# B9 domain-containing protein 2 (B9D2) in Homo sapiens

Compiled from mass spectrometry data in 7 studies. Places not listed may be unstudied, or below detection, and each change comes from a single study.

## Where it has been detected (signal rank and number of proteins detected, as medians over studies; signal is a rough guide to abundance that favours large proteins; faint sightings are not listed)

- bronchoalveolar lavage fluid — #1500 of 4600 (1 study)

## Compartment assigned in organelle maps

- nucleus — HEK293 cells

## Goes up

- iPSC-derived endothelial cells (day 21) vs undifferentiated iPSCs, in human iPSC-derived endothelial cells vs human induced pluripotent stem cells: quantified only in iEC (n=3)
- TBXT-inhibiting DARPin D4 vs control DARPin E3_5, both with non-targeting sgRNA, in human UM-Chor1 chordoma cells expressing Cas9: quantified only in TBXT inhibition (n=3)

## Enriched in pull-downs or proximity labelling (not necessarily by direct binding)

- biotinylated glycoproteins vs non-biotinylated background, TECPR2 mutant cells, in cell surface of human 293T cells: quantified only in MUT surface (n=4)

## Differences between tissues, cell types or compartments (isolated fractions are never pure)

- late vs early endosomes, infected without amphotericin B, in Homo sapiens A549 cells: 1.6x lower (n=3)
- FOXJ1-positive vs FOXJ1-negative epithelium, in laser-microdissected epithelial cells from human fallopian tube lesions and high-grade serous carcinoma: 4x higher (n=25)